Iron-sulfur cluster assembly accessory protein (ZMO0429), Zymomonas mobilis

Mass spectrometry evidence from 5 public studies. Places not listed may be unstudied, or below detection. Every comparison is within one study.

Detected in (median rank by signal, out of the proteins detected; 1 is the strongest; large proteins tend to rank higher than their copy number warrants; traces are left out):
  cultured cells — no. 1000 of 1600 (5 studies, 880 to 1100)

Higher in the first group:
  Zymomonas mobilis ZM4 cultures in minimal glucose medium | oxygen exposure for 30 min vs anaerobic time zero | 1.6× (n=3)
  Zymomonas mobilis ZM4 cultures in minimal glucose medium | oxygen exposure for 60 min vs anaerobic time zero | 2.2× (n=3)
  Zymomonas mobilis ZM4 cultures in minimal glucose medium | oxygen exposure for 120 min vs anaerobic time zero | 3× (n=3)
  extracellular fraction (culture supernatant) of Zymomonas mobilis ZM4 expressing Caulobacter crescentus glycosyl hydrolase GH3 | cellobiose-adapted growth vs glucose growth | 1.6× (n=3)
  Zymomonas mobilis ZM4 cells grown in rich medium with glucose | aerobic vs anaerobic growth, rich medium, growth phase | 3× (n=3)
  Zymomonas mobilis ZM4 cells grown in rich medium with glucose | aerobic vs anaerobic growth, rich medium, stationary phase | 3× (n=3)

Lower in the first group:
  anaerobic minimal-medium cultures of Zymomonas mobilis ZM4 grown on glucose | 6 h vs first sample during ammonium-limited shift to N2 fixation | 1.5× (n=3)